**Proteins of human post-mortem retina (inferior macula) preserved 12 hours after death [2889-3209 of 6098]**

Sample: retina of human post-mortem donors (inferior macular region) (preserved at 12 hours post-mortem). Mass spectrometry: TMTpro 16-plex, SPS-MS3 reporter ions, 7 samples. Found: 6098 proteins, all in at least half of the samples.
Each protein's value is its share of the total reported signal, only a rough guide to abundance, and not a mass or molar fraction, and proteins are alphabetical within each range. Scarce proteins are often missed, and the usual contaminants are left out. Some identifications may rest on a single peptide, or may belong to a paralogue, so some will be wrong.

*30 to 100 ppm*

| Symbol | Accession | Description |
| --- | --- | --- |
| ACP2 | P11117 | Lysosomal acid phosphatase |
| AGO4 | Q9HCK5 | Protein argonaute-4 |
| AKAP13 | Q12802 | A-kinase anchor protein 13 |
| AKT1 | P31749 | RAC-alpha serine/threonine-protein kinase |
| ALCAM | Q13740 | CD166 antigen |
| AP3M1 | Q9Y2T2 | AP-3 complex subunit mu-1 |
| ARHGAP35 | Q9NRY4 | Rho GTPase-activating protein 35 |
| ARHGAP5 | Q13017 | Rho GTPase-activating protein 5 |
| ASAP1 | Q9ULH1 | Arf-GAP with SH3 domain, ANK repeat and PH domain-containing protein 1 |
| AZGP1 | P25311 | Zinc-alpha-2-glycoprotein |
| BCAP29 | Q9UHQ4 | B-cell receptor-associated protein 29 |
| BCAS3 | Q9H6U6 | BCAS3 microtubule associated cell migration factor |
| BMI1 | P35226 | Polycomb complex protein BMI-1 |
| BNIP1 | Q12981 | Vesicle transport protein SEC20 |
| C8orf82 | Q6P1X6 | UPF0598 protein C8orf82 |
| CALCOCO1 | Q9P1Z2 | Calcium-binding and coiled-coil domain-containing protein 1 |
| CAMK2A | Q9UQM7 | Calcium/calmodulin-dependent protein kinase type II subunit alpha |
| CDK9 | P50750 | Cyclin-dependent kinase 9 |
| CFH | P08603 | Complement factor H |
| CLCN3 | P51790 | H(+)/Cl(-) exchange transporter 3 |
| CLIP2 | Q9UDT6 | CAP-Gly domain-containing linker protein 2 |
| COG6 | Q9Y2V7 | Conserved oligomeric Golgi complex subunit 6 |
| CORO1A | P31146 | Coronin-1A |
| CRYBB2 | P43320 | Beta-crystallin B2 |
| CTR9 | Q6PD62 | RNA polymerase-associated protein CTR9 homolog |
| DHRS1 | Q96LJ7 | Dehydrogenase/reductase SDR family member 1 |
| DHTKD1 | Q96HY7 | 2-oxoadipate dehydrogenase complex component E1 |
| DOCK7 | Q96N67 | Dedicator of cytokinesis protein 7 |
| DR1 | Q01658 | Protein Dr1 |
| DRG2 | P55039 | Developmentally-regulated GTP-binding protein 2 |
| EARS2 | Q5JPH6 | Nondiscriminating glutamyl-tRNA synthetase EARS2, mitochondrial |
| ECSIT | Q9BQ95 | Evolutionarily conserved signaling intermediate in Toll pathway, mitochondrial |
| EGLN1 | Q9GZT9 | Egl nine homolog 1 |
| EMC7 | Q9NPA0 | Endoplasmic reticulum membrane protein complex subunit 7 |
| EPPK1 | P58107 | Epiplakin |
| ETFDH | Q16134 | Electron transfer flavoprotein-ubiquinone oxidoreductase, mitochondrial |
| ETHE1 | O95571 | Persulfide dioxygenase ETHE1, mitochondrial |
| EXOC5 | O00471 | Exocyst complex component 5 |
| FAM118B | Q9BPY3 | Protein FAM118B |
| FARP1 | Q9Y4F1 | FERM, ARHGEF and pleckstrin domain-containing protein 1 |
| FKBP15 | Q5T1M5 | FK506-binding protein 15 |
| FKBP9 | O95302 | Peptidyl-prolyl cis-trans isomerase FKBP9 |
| FMN2 | Q9NZ56 | Formin-2 |
| FNTB | P49356 | Protein farnesyltransferase subunit beta |
| FSD1 | Q9BTV5 | Fibronectin type III and SPRY domain-containing protein 1 |
| GABBR1 | Q9UBS5 | Gamma-aminobutyric acid type B receptor subunit 1 |
| GALK1 | P51570 | Galactokinase |
| GGA1 | Q9UJY5 | ADP-ribosylation factor-binding protein GGA1 |
| GIPC1 | O14908 | PDZ domain-containing protein GIPC1 |
| GRIA2 | P42262 | Glutamate receptor 2 |
| HACE1 | Q8IYU2 | E3 ubiquitin-protein ligase HACE1 |
| HARS2 | P49590 | Histidine--tRNA ligase, mitochondrial |
| HHATL | Q9HCP6 | Protein-cysteine N-palmitoyltransferase HHAT-like protein |
| HIGD1A | Q9Y241 | HIG1 domain family member 1A, mitochondrial |
| HMCES | Q96FZ2 | Abasic site processing protein HMCES |
| HSPA2 | P54652 | Heat shock-related 70 kDa protein 2 |
| ILKAP | Q9H0C8 | Integrin-linked kinase-associated serine/threonine phosphatase 2C |
| INPP4A | Q96PE3 | Inositol polyphosphate-4-phosphatase type I A |
| ITGB8 | P26012 | Integrin beta-8 |
| ITIH4 | Q14624 | Inter-alpha-trypsin inhibitor heavy chain H4 |
| ITPR2 | Q14571 | Inositol 1,4,5-trisphosphate-gated calcium channel ITPR2 |
| JMJD6 | Q6NYC1 | Bifunctional arginine demethylase and lysyl-hydroxylase JMJD6 |
| LAMP2 | P13473 | Lysosome-associated membrane glycoprotein 2 |
| LRBA | P50851 | Lipopolysaccharide-responsive and beige-like anchor protein |
| LYAR | Q9NX58 | Cell growth-regulating nucleolar protein |
| MAN2C1 | Q9NTJ4 | Alpha-mannosidase 2C1 |
| MAP7D2 | Q96T17 | MAP7 domain-containing protein 2 |
| MAPDA | Q6DHV7 | N6-Methyl-AMP deaminase |
| MKKS | Q9HB66 | Alternative protein MKKS |
| MPRIP | Q6WCQ1 | Myosin phosphatase Rho-interacting protein |
| MRPL1 | Q9BYD6 | Large ribosomal subunit protein uL1m |
| MRS2 | Q9HD23 | Magnesium transporter MRS2 homolog, mitochondrial |
| MTCL1 | Q9Y4B5 | Microtubule cross-linking factor 1 |
| MTFR1L | Q9H019 | Mitochondrial fission regulator 1-like |
| MTRES1 | Q9P0P8 | Mitochondrial transcription rescue factor 1 |
| MYCBP2 | O75592 | E3 ubiquitin-protein ligase MYCBP2 |
| NDUFAF1 | Q9Y375 | Complex I intermediate-associated protein 30, mitochondrial |
| NECAP1 | Q8NC96 | Adaptin ear-binding coat-associated protein 1 |
| NUDCD1 | Q96RS6 | NudC domain-containing protein 1 |
| NUDT16 | Q96DE0 | U8 snoRNA-decapping enzyme |
| NUFIP2 | Q7Z417 | FMR1-interacting protein NUFIP2 |
| OARD1 | Q9Y530 | ADP-ribose glycohydrolase OARD1 |
| OPTC | Q9UBM4 | Opticin |
| PAG1 | Q9NWQ8 | Phosphoprotein associated with glycosphingolipid-enriched microdomains 1 |
| PCYT2 | Q99447 | Ethanolamine-phosphate cytidylyltransferase |
| PDE6G | P18545 | Retinal rod rhodopsin-sensitive cGMP 3',5'-cyclic phosphodiesterase subunit gamma |
| PGM2L1 | Q6PCE3 | Glucose 1,6-bisphosphate synthase |
| PHF1 | O43189 | PHD finger protein 1 |
| PHF14 | O94880 | PHD finger protein 14 |
| PHF6 | Q8IWS0 | PHD finger protein 6 |
| PICALM | Q13492 | Phosphatidylinositol-binding clathrin assembly protein |
| PKP1 | Q13835 | Plakophilin-1 |
| PLCD3 | Q8N3E9 | 1-phosphatidylinositol 4,5-bisphosphate phosphodiesterase delta-3 |
| PLCL1 | Q15111 | Inactive phospholipase C-like protein 1 |
| PLXDC2 | Q6UX71 | Plexin domain-containing protein 2 |
| PM20D2 | Q8IYS1 | Xaa-Arg dipeptidase |
| POLB | P06746 | DNA polymerase beta |
| PPP3CC | P48454 | Serine/threonine-protein phosphatase 2B catalytic subunit gamma isoform |
| PRELP | P51888 | Prolargin |
| PRRC1 | Q96M27 | Protein PRRC1 |
| QTRT2 | Q9H974 | Queuine tRNA-ribosyltransferase accessory subunit 2 |
| RAB13 | P51153 | Ras-related protein Rab-13 |
| RBM17 | Q96I25 | Splicing factor 45 |
| REPS1 | Q96D71 | RalBP1-associated Eps domain-containing protein 1 |
| RFC2 | P35250 | Replication factor C subunit 2 |
| RIOX2 | Q8IUF8 | Ribosomal oxygenase 2 |
| RNF2 | Q99496 | E3 ubiquitin-protein ligase RING2 |
| RRAS | P10301 | Ras-related protein R-Ras |
| SAT2 | Q96F10 | Thialysine N-epsilon-acetyltransferase |
| SCRIB | Q14160 | Protein scribble homolog |
| SCRN3 | Q0VDG4 | Secernin-3 |
| SDCBP | O00560 | Syntenin-1 |
| SEC11A | P67812 | Signal peptidase complex catalytic subunit SEC11A |
| SIGMAR1 | Q99720 | Sigma non-opioid intracellular receptor 1 |
| SLC12A2 | P55011 | Solute carrier family 12 member 2 |
| SLC12A7 | Q9Y666 | Solute carrier family 12 member 7 |
| SLC27A4 | Q6P1M0 | Long-chain fatty acid transport protein 4 |
| SLC4A4 | Q9Y6R1 | Electrogenic sodium bicarbonate cotransporter 1 |
| SMARCD1 | Q96GM5 | SWI/SNF-related matrix-associated actin-dependent regulator of chromatin subfamily D member 1 |
| SNRPC | P09234 | U1 small nuclear ribonucleoprotein C |
| SPAG7 | O75391 | Sperm-associated antigen 7 |
| SPTBN4 | Q9H254 | Spectrin beta chain, non-erythrocytic 4 |
| SRCIN1 | Q9C0H9 | SRC kinase signaling inhibitor 1 |
| SRSF5 | Q13243 | Serine/arginine-rich splicing factor 5 |
| SYN3 | O14994 | Synapsin-3 |
| TAB1 | Q15750 | TGF-beta-activated kinase 1 and MAP3K7-binding protein 1 |
| TATDN1 | Q6P1N9 | Deoxyribonuclease TATDN1 |
| TBCC | Q15814 | Tubulin-specific chaperone C |
| THEM4 | Q5T1C6 | Acyl-coenzyme A thioesterase THEM4 |
| TM9SF4 | Q92544 | Transmembrane 9 superfamily member 4 |
| TMEM106B | Q9NUM4 | Transmembrane protein 106B |
| TMEM11 | P17152 | Transmembrane protein 11, mitochondrial |
| TMX1 | Q9H3N1 | Thioredoxin-related transmembrane protein 1 |
| TNPO3 | Q9Y5L0 | Transportin-3 |
| TUBGCP6 | Q96RT7 | Gamma-tubulin complex component 6 |
| TXNL4A | P83876 | Thioredoxin-like protein 4A |
| TXNRD2 | Q9NNW7 | Thioredoxin reductase 2, mitochondrial |
| UQCRB | P14927 | Cytochrome b-c1 complex subunit 7 |
| VPS41 | P49754 | Vacuolar protein sorting-associated protein 41 homolog |
| VPS51 | Q9UID3 | Vacuolar protein sorting-associated protein 51 homolog |
| VPS52 | Q8N1B4 | Vacuolar protein sorting-associated protein 52 homolog |
| VTN | P04004 | Vitronectin |
| WASHC5 | Q12768 | WASH complex subunit 5 |
| WIPI2 | Q9Y4P8 | WD repeat domain phosphoinositide-interacting protein 2 |
| XIAP | P98170 | E3 ubiquitin-protein ligase XIAP |
| ZC3H18 | Q86VM9 | Zinc finger CCCH domain-containing protein 18 |

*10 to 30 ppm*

| Symbol | Protein id | Name |
| --- | --- | --- |
| ACSF3 | Q4G176 | Malonate--CoA ligase ACSF3, mitochondrial |
| ACTL6A | O96019 | Actin-like protein 6A |
| ADAM10 | O14672 | Disintegrin and metalloproteinase domain-containing protein 10 |
| ADO | Q96SZ5 | 2-aminoethanethiol dioxygenase |
| AMBP | P02760 | Protein AMBP |
| AMPD3 | Q01432 | AMP deaminase 3 |
| AOC3 | Q16853 | Amine oxidase [copper-containing] 3 |
| APOL2 | Q9BQE5 | Apolipoprotein L2 |
| ARFGAP2 | Q8N6H7 | ADP-ribosylation factor GTPase-activating protein 2 |
| ARFIP1 | P53367 | Arfaptin-1 |
| ARL15 | Q9NXU5 | ADP-ribosylation factor-like protein 15 |
| ARPC5L | Q9BPX5 | Actin-related protein 2/3 complex subunit 5-like protein |
| ARRB1 | P49407 | Beta-arrestin-1 |
| ATPAF2 | Q8N5M1 | ATP synthase mitochondrial F1 complex assembly factor 2 |
| ATXN2 | Q99700 | Ataxin-2 |
| BLTP1 | Q2LD37 | Bridge-like lipid transfer protein family member 1 |
| BOLA2 | Q9H3K6 | BolA-like protein 2 |
| BPGM | P07738 | Bisphosphoglycerate mutase |
| BRD4 | O60885 | Bromodomain-containing protein 4 |
| C11orf68 | Q9H3H3 | UPF0696 protein C11orf68 |
| C19orf53 | Q9UNZ5 | Leydig cell tumor 10 kDa protein homolog |
| CCDC177 | Q9NQR7 | Coiled-coil domain-containing protein 177 |
| CD151 | P48509 | CD151 antigen |
| CDC40 | O60508 | Pre-mRNA-processing factor 17 |
| CEP41 | Q9BYV8 | Centrosomal protein of 41 kDa |
| CERS4 | Q9HA82 | Ceramide synthase 4 |
| CHLSN | Q9BRJ6 | Protein cholesin |
| CHP1 | Q99653 | Calcineurin B homologous protein 1 |
| CLCN7 | P51798 | H(+)/Cl(-) exchange transporter 7 |
| CLNS1A | P54105 | Methylosome subunit pICln |
| CNTN4 | Q8IWV2 | Contactin-4 |
| COG3 | Q96JB2 | Conserved oligomeric Golgi complex subunit 3 |
| COG4 | Q9H9E3 | Conserved oligomeric Golgi complex subunit 4 |
| COPS7B | Q9H9Q2 | COP9 signalosome complex subunit 7b |
| CPEB3 | Q8NE35 | Cytoplasmic polyadenylation element-binding protein 3 |
| CPSF2 | Q9P2I0 | Cleavage and polyadenylation specificity factor subunit 2 |
| CSK | P41240 | Tyrosine-protein kinase CSK |
| CUTA | O60888 | Protein CutA |
| CUX1 | P39880 | Homeobox protein cut-like 1 |
| DDX19B | Q9UMR2 | ATP-dependent RNA helicase DDX19B |
| DHRS7B | Q6IAN0 | Dehydrogenase/reductase SDR family member 7B |
| DMXL1 | Q9Y485 | DmX-like protein 1 |
| DNAJC3 | Q13217 | DnaJ homolog subfamily C member 3 |
| DNMT1 | P26358 | DNA (cytosine-5)-methyltransferase 1 |
| EFR3A | Q14156 | Protein EFR3 homolog A |
| EPN1 | Q9Y6I3 | Epsin-1 |
| ESRRB | O95718 | Steroid hormone receptor ERR2 |
| ESYT2 | A0FGR8 | Extended synaptotagmin-2 |
| EVI5L | Q96CN4 | EVI5-like protein |
| EVL | Q9UI08 | Ena/VASP-like protein |
| EXOSC10 | Q01780 | Exosome complex component 10 |
| FAAH | O00519 | Fatty-acid amide hydrolase 1 |
| FADD | Q13158 | FAS-associated death domain protein |
| FAM50A | Q14320 | Protein FAM50A |
| FER | P16591 | Tyrosine-protein kinase Fer |
| FGFR1OP2 | Q9NVK5 | FGFR1 oncogene partner 2 |
| FMR1 | Q06787 | Fragile X messenger ribonucleoprotein 1 |
| FN1 | P02751 | Fibronectin |
| FRMD5 | Q7Z6J6 | FERM domain-containing protein 5 |
| GAR1 | Q9NY12 | H/ACA ribonucleoprotein complex subunit 1 |
| GATD1 | Q8NB37 | Glutamine amidotransferase-like class 1 domain-containing protein 1 |
| GIGYF2 | Q6Y7W6 | GRB10-interacting GYF protein 2 |
| GIT1 | Q9Y2X7 | ARF GTPase-activating protein GIT1 |
| GPATCH8 | Q9UKJ3 | G patch domain-containing protein 8 |
| GRAMD1B | Q3KR37 | Protein Aster-B |
| GRIP1 | Q9Y3R0 | Glutamate receptor-interacting protein 1 |
| GTF2F1 | P35269 | General transcription factor IIF subunit 1 |
| GTPBP4 | Q9BZE4 | GTP-binding protein 4 |
| H1-5 | P16401 | Histone H1.5 |
| HDDC2 | Q7Z4H3 | 5'-deoxynucleotidase HDDC2 |
| HDGFL2 | Q7Z4V5 | Hepatoma-derived growth factor-related protein 2 |
| HEBP1 | Q9NRV9 | Heme-binding protein 1 |
| HERC4 | Q5GLZ8 | Probable E3 ubiquitin-protein ligase HERC4 |
| HMGCS1 | Q01581 | Hydroxymethylglutaryl-CoA synthase, cytoplasmic |
| HSD17B11 | Q8NBQ5 | Estradiol 17-beta-dehydrogenase 11 |
| HSP90AB3P | Q58FF7 | Putative heat shock protein HSP 90-beta-3 |
| KIF1B | O60333 | Kinesin-like protein KIF1B |
| KIF5A | Q12840 | Kinesin heavy chain isoform 5A |
| LAMTOR1 | Q6IAA8 | Ragulator complex protein LAMTOR1 |
| LAMTOR2 | Q9Y2Q5 | Ragulator complex protein LAMTOR2 |
| LEMD3 | Q9Y2U8 | Inner nuclear membrane protein Man1 |
| LMF1 | Q96S06 | Lipase maturation factor 1 |
| LRP2 | P98164 | Low-density lipoprotein receptor-related protein 2 |
| LSM14B | Q9BX40 | Protein LSM14 homolog B |
| LYZ | P61626 | Lysozyme C |
| MAP2K7 | O14733 | Dual specificity mitogen-activated protein kinase kinase 7 |
| MARCHF5 | Q9NX47 | E3 ubiquitin-protein ligase MARCHF5 |
| MBLAC2 | Q68D91 | Acyl-coenzyme A thioesterase MBLAC2 |
| MFN1 | Q8IWA4 | Mitofusin-1 |
| MIS12 | Q9H081 | Protein MIS12 homolog |
| MIX23 | Q4VC31 | Protein MIX23 |
| MRPL27 | Q9P0M9 | Large ribosomal subunit protein bL27m |
| MRPL37 | Q9BZE1 | Large ribosomal subunit protein mL37 |
| MRPL46 | Q9H2W6 | Large ribosomal subunit protein mL46 |
| MRPL47 | Q9HD33 | Large ribosomal subunit protein uL29m |
| MRPS9 | P82933 | Small ribosomal subunit protein uS9m |
| MSH3 | P20585 | DNA mismatch repair protein Msh3 |
| MTARC1 | Q5VT66 | Mitochondrial amidoxime-reducing component 1 |
| MTFP1 | Q9UDX5 | Mitochondrial fission process protein 1 |
| MTIF2 | P46199 | Translation initiation factor IF-2, mitochondrial |
| MYLK | Q15746 | Myosin light chain kinase, smooth muscle |
| NDUFB8 | O95169 | NADH dehydrogenase [ubiquinone] 1 beta subcomplex subunit 8, mitochondrial |
| NEDD4L | Q96PU5 | E3 ubiquitin-protein ligase NEDD4-like |
| NEK9 | Q8TD19 | Serine/threonine-protein kinase Nek9 |
| NLRX1 | Q86UT6 | NLR family member X1 |
| OSBP2 | Q969R2 | Oxysterol-binding protein 2 |
| OSTF1 | Q92882 | Osteoclast-stimulating factor 1 |
| PAXBP1 | Q9Y5B6 | PAX3- and PAX7-binding protein 1 |
| PBLD | P30039 | Phenazine biosynthesis-like domain-containing protein |
| PCF11 | O94913 | Pre-mRNA cleavage complex 2 protein Pcf11 |
| PEX5 | P50542 | Peroxisomal targeting signal 1 receptor |
| PIN4 | Q9Y237 | Peptidyl-prolyl cis-trans isomerase NIMA-interacting 4 |
| PIP5K1C | O60331 | Phosphatidylinositol 4-phosphate 5-kinase type-1 gamma |
| PML | P29590 | Protein PML |
| PNKP | Q96T60 | Bifunctional polynucleotide phosphatase/kinase |
| PPOX | P50336 | Protoporphyrinogen oxidase |
| PPP4C | P60510 | Serine/threonine-protein phosphatase 4 catalytic subunit |
| PQBP1 | O60828 | Polyglutamine-binding protein 1 |
| PRKAR1B | P31321 | cAMP-dependent protein kinase type I-beta regulatory subunit |
| PTS | Q03393 | 6-pyruvoyl tetrahydrobiopterin synthase |
| PYCR3 | Q53H96 | Pyrroline-5-carboxylate reductase 3 |
| RAB11B | Q15907 | Ras-related protein Rab-11B |
| RAB39B | Q96DA2 | Ras-related protein Rab-39B |
| RANBP9 | Q96S59 | Ran-binding protein 9 |
| RCC1 | P18754 | Regulator of chromosome condensation |
| RCOR3 | Q9P2K3 | REST corepressor 3 |
| RFC4 | P35249 | Replication factor C subunit 4 |
| RPAP3 | Q9H6T3 | RNA polymerase II-associated protein 3 |
| RPL22 | P35268 | Large ribosomal subunit protein eL22 |
| RPRD2 | Q5VT52 | Regulation of nuclear pre-mRNA domain-containing protein 2 |
| RPS6KA3 | P51812 | Ribosomal protein S6 kinase alpha-3 |
| RPTOR | Q8N122 | Regulatory-associated protein of mTOR |
| RRH | O14718 | Visual pigment-like receptor peropsin |
| RYR2 | Q92736 | Ryanodine receptor 2 |
| SCO1 | O75880 | Protein SCO1 homolog, mitochondrial |
| SEH1L | Q96EE3 | Nucleoporin SEH1 |
| SELENOT | P62341 | Thioredoxin reductase-like selenoprotein T |
| SELENOW | P63302 | Selenoprotein W |
| SF3B5 | Q9BWJ5 | Splicing factor 3B subunit 5 |
| SHFL | Q9NUL5 | Shiftless antiviral inhibitor of ribosomal frameshifting protein |
| SIAE | Q9HAT2 | Sialate O-acetylesterase |
| SLC1A4 | P43007 | Neutral amino acid transporter A |
| SLC41A3 | Q96GZ6 | Solute carrier family 41 member 3 |
| SLC6A13 | Q9NSD5 | Sodium- and chloride-dependent GABA transporter 2 |
| SMYD5 | Q6GMV2 | Protein-lysine N-trimethyltransferase SMYD5 |
| SNRPG | P62308 | Small nuclear ribonucleoprotein G |
| SNX12 | Q9UMY4 | Sorting nexin-12 |
| SORBS1 | Q9BX66 | Sorbin and SH3 domain-containing protein 1 |
| SPP1 | P10451 | Osteopontin |
| SRM | P19623 | Spermidine synthase |
| STK3 | Q13188 | Serine/threonine-protein kinase 3 |
| STRIP1 | Q5VSL9 | Striatin-interacting protein 1 |
| TAF7 | Q15545 | Transcription initiation factor TFIID subunit 7 |
| TBC1D23 | Q9NUY8 | TBC1 domain family member 23 |
| TCEAL4 | Q96EI5 | Transcription elongation factor A protein-like 4 |
| TECPR1 | Q7Z6L1 | Tectonin beta-propeller repeat-containing protein 1 |
| THNSL2 | Q86YJ6 | Threonine synthase-like 2 |
| TIGAR | Q9NQ88 | Fructose-2,6-bisphosphatase TIGAR |
| TMEM35A | Q53FP2 | Novel acetylcholine receptor chaperone |
| TNS1 | Q9HBL0 | Tensin-1 |
| TRIR | Q9BQ61 | Telomerase RNA component interacting RNase |
| TRMT112 | Q9UI30 | Multifunctional methyltransferase subunit TRM112-like protein |
| TTC1 | Q99614 | Tetratricopeptide repeat protein 1 |
| TWF2 | Q6IBS0 | Twinfilin-2 |
| UBL5 | Q9BZL1 | Ubiquitin-like protein 5 |
| UMPS | P11172 | Uridine 5'-monophosphate synthase |
| UNC119B | A6NIH7 | Protein unc-119 homolog B |
| USP4 | Q13107 | Ubiquitin carboxyl-terminal hydrolase 4 |
| VPS13A | Q96RL7 | Intermembrane lipid transfer protein VPS13A |
| VPS16 | Q9H269 | Vacuolar protein sorting-associated protein 16 homolog |
| VTI1A | Q96AJ9 | Vesicle transport through interaction with t-SNAREs homolog 1A |
| VWA1 | Q6PCB0 | von Willebrand factor A domain-containing protein 1 |
| WASHC4 | Q2M389 | WASH complex subunit 4 |
| WDR45B | Q5MNZ6 | WD repeat domain phosphoinositide-interacting protein 3 |
| ZZEF1 | O43149 | Zinc finger ZZ-type and EF-hand domain-containing protein 1 |